== Rpl30l1 (Large ribosomal subunit protein eL30) in Rattus norvegicus [M0RD99] ==

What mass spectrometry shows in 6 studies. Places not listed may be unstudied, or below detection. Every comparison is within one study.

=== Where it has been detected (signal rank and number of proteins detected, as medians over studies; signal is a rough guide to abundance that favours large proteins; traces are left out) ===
- INS-1E cells — no. 360 of 10000 (1 study)
- PC12 cells — no. 400 of 3600 (1 study)
- heart primordium — no. 740 of 7200 (1 study)
- primitive heart tube — no. 820 of 7100 (1 study)

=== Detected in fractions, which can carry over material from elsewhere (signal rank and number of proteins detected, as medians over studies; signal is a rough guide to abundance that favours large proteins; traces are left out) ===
- liver, microsomes — no. 81 of 5400 (1 study)
- INS-1E cells, membranes — no. 290 of 9300 (1 study)
- INS-1E cells, nucleus — no. 440 of 9300 (1 study)
- INS-1E cells, cytoplasm — no. 760 of 6800 (1 study)

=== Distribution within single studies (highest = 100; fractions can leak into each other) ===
- fractions of INS-1E cells: nucleus 100, membranes 80, whole 67, cytoplasm 46

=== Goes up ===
- MCAO with 7 days reperfusion vs sham — right cerebral cortex of adult rats — 2.1× (n=4)
- bile acid diet (1% w/w, 10 days) vs control diet — colonic epithelial cells isolated from male Wistar Munich rats — 1.6× (n=5)

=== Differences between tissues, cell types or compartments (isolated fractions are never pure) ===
- cytoplasm vs total lysate — Rattus norvegicus INS-1E cells — 2× lower (n=3)